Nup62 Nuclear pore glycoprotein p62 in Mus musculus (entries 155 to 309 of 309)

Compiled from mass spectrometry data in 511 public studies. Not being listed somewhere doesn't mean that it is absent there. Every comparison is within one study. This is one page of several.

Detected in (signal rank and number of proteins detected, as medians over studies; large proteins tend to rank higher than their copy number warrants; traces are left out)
- jejunum [#2500 of 6700 (2 studies, 2000 to 3100)]
- epididymal white adipose tissue [#2300 of 5500 (4 studies, 2100 to 2800)]
- liver-recruited macrophages [#2100 of 4600 (1 study)]
- sperm [#2100 of 4600 (2 studies, 1700 to 2500)]
- cortex [#2600 of 6700 (1 study)]
- peritoneal exudate cells [#2200 of 4700 (1 study)]
- CLU177 cells [#2000 of 4100 (1 study)]
- tail tendon [#1500 of 2300 (1 study)]
- RAW264.7 cells (Mus musculus with Streptococcus suis) [#1700 of 2800 (1 study)]
- large intestine [#2800 of 7300 (1 study)]
- bone marrow neutrophils [#2000 of 3700 (2 studies, 1600 to 2300)]
- granulosa cells [#1800 of 3200 (1 study)]
- preosteoclasts [#2400 of 5600 (1 study)]
- cortical neurons [#2400 of 5500 (7 studies, 1400 to 3700)]
- T-cell blasts [#2100 of 4100 (1 study)]
- 4-cell embryo [#2000 of 3600 (2 studies, 1100 to 2800)]
- calvarial osteoblasts [#2300 of 4800 (1 study)]
- MII oocytes [#2400 of 5200 (3 studies, 1500 to 2800)]
- cortical neurons (Mus musculus with West Nile virus) [#2300 of 4800 (1 study)]
- cortical thymic epithelial cells [#1800 of 2900 (1 study)]
- Paneth cells (Mus musculus with Salmonella enterica) [#2300 of 4600 (1 study)]
- skeletal muscle [#2300 of 4600 (5 studies, 2000 to 4100)]
- C2C12 cells [#2600 of 6100 (2 studies)]
- spinal cord stem cell cultures [#2400 of 4900 (1 study)]
- naive CD8+ T cells [#2300 of 4700 (2 studies, 1800 to 2800)]
- J774A.1 cells [#2600 of 5900 (1 study)]
- glomeruli [#3400 of 9700 (1 study)]
- neural retina [#2700 of 6200 (2 studies, 2200 to 3200)]
- C2C12 myotubes [#2500 of 5400 (2 studies, 2000 to 3000)]
- cardiac outflow tract [#2700 of 6200 (1 study)]
- forebrain excitatory neurons [#2300 of 4700 (1 study)]
- naive CD4+ T cells [#1900 of 3100 (1 study)]
- lung [#2800 of 6300 (13 studies, middle half 1700 to 3600)]
- liver [#2600 of 5600 (47 studies, middle half 2200 to 3300)]
- Paneth cells [#2400 of 4600 (1 study)]
- retina [#2400 of 4800 (7 studies, 1400 to 2900)]
- aorta [#2400 of 4600 (2 studies, 2300 to 2500)]
- subcutaneous white adipose tissue [#2800 of 6100 (3 studies, 2700 to 4000)]
- lung tumor [#2500 of 5000 (2 studies, 2200 to 2900)]
- blastocyst [#2400 of 4400 (3 studies, 840 to 3400)]
- bone marrow monocytes [#2300 of 4100 (1 study)]
- glomerular endothelial cells [#2300 of 4000 (1 study)]
- muscle [#2100 of 3500 (2 studies, 1900 to 2400)]
- 8-cell embryo [#2300 of 3900 (2 studies, 1400 to 3100)]
- liver sinusoidal endothelial cells [#2900 of 6500 (1 study)]
- lens [#2000 of 3000 (2 studies, 2000 to 2100)]
- gastrocnemius muscle [#2400 of 4100 (3 studies, 2400 to 2600)]
- heart [#2600 of 4700 (11 studies, middle half 2100 to 2800)]
- gonadal adipose tissue [#3000 of 6400 (1 study)]
- blood basophils [#2300 of 3700 (1 study)]
- stomach [#3300 of 7700 (3 studies, 2900 to 3500)]
- diaphragm [#2900 of 6100 (1 study)]
- sublingual gland [#2400 of 3900 (1 study)]
- quadriceps muscle [#2500 of 4200 (2 studies, 2000 to 2900)]
- brain [#2900 of 5900 (26 studies, middle half 2300 to 3800)]
- glomerulus [#3100 of 6300 (3 studies, 1100 to 3900)]
- kidney [#3100 of 6300 (14 studies, middle half 2400 to 3700)]
- kidney tubules [#3100 of 6100 (2 studies, 2400 to 3700)]
- brown adipose tissue [#2900 of 5300 (6 studies, 1400 to 5100)]
- forepaw [#2400 of 3500 (1 study)]
- hypothalamus [#3200 of 6200 (6 studies, 2200 to 4800)]
- spinal cord neural stem cells [#3000 of 5400 (1 study)]
- submandibular gland [#2500 of 3900 (1 study)]
- hippocampus [#3100 of 5800 (15 studies, middle half 2600 to 3600)]
- cortico-hippocampal neurons [#2600 of 4000 (1 study)]
- cerebral cortex [#3400 of 6900 (6 studies, 1700 to 4000)]
- paw skin [#3400 of 6900 (2 studies, 3200 to 3600)]
- left atrium [#3100 of 5500 (1 study)]
- right atrium [#3100 of 5500 (1 study)]
- gastric epithelial cells [#2800 of 4400 (1 study)]
- thalamus [#4000 of 8800 (1 study)]
- left ventricle [#3000 of 4800 (2 studies, 2900 to 3100)]
- kidney glomerulus [#4000 of 8800 (1 study)]
- alveolar macrophages [#2700 of 4000 (1 study)]
- N9 microglia [#3500 of 6300 (1 study)]
- spinal cord macrophages [#4300 of 8400 (1 study)]
- striatum [#3500 of 5700 (5 studies, 2900 to 5700)]
- cardiomyocytes [#3600 of 5800 (2 studies, 3400 to 3700)]
- right ventricle [#3300 of 4900 (2 studies, 3200 to 3500)]
- ileum [#3800 of 6100 (1 study)]
- tenocytes [#3800 of 6200 (1 study)]
- distal colon [#3800 of 6000 (1 study)]
- NSC-34 cells [#3900 of 6300 (1 study)]
- sciatic nerve [#3900 of 5800 (2 studies, 2900 to 4800)]
- prefrontal cortex [#4000 of 6200 (3 studies, 2400 to 4200)]
- proximal colon [#4000 of 5900 (1 study)]
- ML-1 cells [#4500 of 7000 (1 study)]
- dorsal root ganglion [#4800 of 7900 (3 studies, 2700 to 5300)]
- adipose tissue [#4400 of 6500 (1 study)]
- hippocampal neurons [#4700 of 7300 (2 studies, 4600 to 4800)]
- visceral adipose tissue [#5400 of 8700 (1 study)]
- subcutaneous adipose tissue [#5600 of 8700 (1 study)]
- hippocampal graft (Homo sapiens with Mus musculus) [#5300 of 7600 (1 study)]

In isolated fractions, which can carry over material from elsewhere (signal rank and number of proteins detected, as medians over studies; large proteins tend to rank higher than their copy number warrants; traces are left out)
- brain, pericentric heterochromatin [#160 of 2800 (1 study)]
- liver, pericentric heterochromatin [#200 of 2100 (1 study)]
- Engelbreth-Holm-Swarm sarcoma, extracellular matrix [#190 of 1600 (1 study)]
- kidney, nuclear extract [#470 of 7200 (1 study)]
- liver, nucleus [#350 of 2800 (1 study)]
- pluripotent stem cells, chromatin [#500 of 5600 (1 study)]
- prostate dorsolateral lobe, extracellular matrix [#250 of 1200 (1 study)]
- brain, nucleus [#420 of 3100 (1 study)]
- liver, nuclear extract [#690 of 6500 (1 study)]
- embryonic stem cells, nuclear extract [#530 of 3800 (1 study)]
- mesothelial cells, membranes [#820 of 6000 (1 study)]
- lung, nuclear extract [#980 of 7400 (1 study)]
- embryonic stem cells, chromatin [#760 of 3900 (4 studies, 630 to 1300)]
- early differentiated embryonic stem cells, chromatin [#820 of 4200 (1 study)]
- embryonic stem cells, nucleus [#840 of 4200 (3 studies, 170 to 1100)]
- small intestinal epithelial cells, membranes [#1100 of 6400 (1 study)]
- epiblast stem cells, chromatin [#890 of 4000 (1 study)]
- C2C12 cells, nucleus [#1100 of 5800 (1 study)]
- stem cells, chromatin [#1000 of 4600 (1 study)]
- gonadal white adipocytes, culture medium [#1600 of 6900 (1 study)]
- C2C12 cells, cytoplasm [#1800 of 6900 (1 study)]

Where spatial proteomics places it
- nucleus [RAW264.7 cells]
- nucleus, including nuclear pore complex [cortical neurons]

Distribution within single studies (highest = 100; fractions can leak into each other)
- BV-2 cells 100, microglia 92, cultured microglia 43
- kidney 100, large intestine 95, subcutaneous white adipose tissue 87, gonadal adipose tissue 77, down to spleen 44
- paw skin 100, dorsal root ganglion 54, sciatic nerve 42, dorsal spinal cord 32
- fractions of neural stem cells: nucleus 100, whole 45, cytosol 17
- fractions of 4T1 cells: 2800 g pellet 100, large extracellular vesicles 68, small extracellular vesicles 60, blebbisomes 55, down to motile vesicles 37

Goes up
- primary B cells from mouse lymph nodes, activated in culture; LPS + IL-4 stimulation vs naive: 2.8× (n=3)
- primary B cells from mouse lymph nodes; activated vs naive: 2.4× (n=3)
- CD19+ B cells sorted from lymph nodes of adult C57BL/6 mice; LPS and IL-4 (24 h) vs naive: 2.8× (n=3)
- B cells purified from lymph nodes of adult C57BL/6 mice; anti-CD40 (40 h) vs naive: 1.8× (n=3)
- B cells purified from lymph nodes of adult C57BL/6 mice; anti-CD40 + IL-4 (40 h) vs naive: 3.1× (n=3)
- B cells purified from lymph nodes of adult C57BL/6 mice; anti-IgM (40 h) vs naive: 3× (n=3)
- B cells purified from lymph nodes of adult C57BL/6 mice; anti-IgM + anti-CD40 (40 h) vs naive: 3.4× (n=3); this study has 2 more such comparisons
- blastocysts from C57BL/6J female x PWK/PhJ male mice, cultured in vitro from 8-cell embryos vs full-grown oocytes of C57BL/6J female mice; blastocyst vs full-grown oocyte: 2.3× (n=2)
- mouse embryonic fibroblasts and early iPSC colonies during reprogramming with Yamanaka factors; CYLD-deficient vs wild-type, day 3 of reprogramming: 1.8× (n=3)
- epididymal visceral white adipose tissue of mice; 8 weeks high-fat diet vs 8 weeks regular chow: quantified only in HFD 8 wk (n=5)
- epididymal visceral white adipose tissue of mice; 4 weeks high-fat diet then 4 weeks chow vs 8 weeks regular chow: quantified only in HFD then chow (n=5)
- heart tissue of mice; heterozygous Chchd10 mutant knock-in vs wild type: 1.4× (n=4)
- intestinal epithelial cells isolated from the colon of mice; wild-type Citrobacter rodentium infection vs uninfected: 1.4× (n=2)
- cytoplasmic fraction of livers from 3-month-old C57BL/6 mice; hepatocyte-specific Atg7 knockout vs control: 2.4×
- flow-sorted splenic CD4+ T cells from Plasmodium chabaudi-infected mice at day 6 of infection; activated (CD11a-positive) vs control (CD11a-negative) CD4+ T cells, in P2rx7 knockout mice: 1.6× (n=3)

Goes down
- Lin-negative leukemia stem cells sorted from spleens of leukemic mice; Slc6a6 (TauT) knockout vs wild type: 2.1× (n=5)
- mouse NIH-3T3 fibroblasts; valinomycin with oleic acid vs valinomycin alone: 2× (n=3)
- oocytes isolated from mouse ovaries; postnatal day 5 vs day 2: 1.7× (n=6)
- primary hepatocytes isolated from liver of adult male C57BL/6NTac mice and 2D-cultured vs liver of adult male C57BL/6NTac mice; 24 h 2D culture of primary hepatocytes vs whole liver: 2.2× (n=8)

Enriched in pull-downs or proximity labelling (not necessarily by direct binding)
- APEX2 proximity-labelling streptavidin pull-downs from mouse C2C12 myoblasts; Twinkle-K320E-APEX2 vs empty vector: quantified only in K320E-APEX2 (n=3)
- streptavidin pull-downs of EdU-labelled DNA-bound proteins from murine polyomavirus-infected C57 mouse embryonic fibroblasts; EdU pulse-chase (2 h) vs DMSO control with 2 h chase: 8.1× (n=5)

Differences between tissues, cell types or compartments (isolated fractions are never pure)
- extracellular vesicles from mouse 4T1 breast cancer cells; MoVes vs large EVs: 2.1× lower (n=3)
- Mus musculus; brain capillary fraction vs whole brain lysate: 1.9× higher (n=4)
- Mus musculus; isolated brain endothelial cells vs full brain tissue: 3.5× higher (n=4)
- Mus musculus; dentate gyrus granule cells vs CA pyramidal cells: 2× higher (n=2)
- FACS-sorted cells from mouse embryonic stem cell-derived gastruloids; RFP-positive vs reporter-negative cells: 1.6× lower (n=3)
- Mus musculus nuclear extract; kidney vs liver, ZT4: 1.6× higher (n=3)
- Mus musculus nuclear extract; lung vs liver, ZT7: 2× lower (n=3)
- mouse neural stem cells; nucleus vs whole cell input: 2.2× higher (n=4)
- mouse neural stem cells; nucleus vs cytosol: 5.8× higher (n=4)
- heart tissue of mice; right atrium vs right ventricle: 1.7× higher (n=3)
- Mus musculus T-cell blasts; exosomes vs parental cell lysate: 2.2× lower (n=3)

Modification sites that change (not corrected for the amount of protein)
- S412 phosphorylation (Q63850): quiescent primary lung fibroblasts from mice, grown to confluence in culture; 450 mOsm/l medium vs 350 mOsm/l control, both at 37 °C: 1.8× lower (n=2)
- S412 phosphorylation (Q63850): quiescent primary lung fibroblasts from mice, grown to confluence in culture; 32 °C vs 37 °C, both in 350 mOsm/l medium: 1.8× lower (n=2)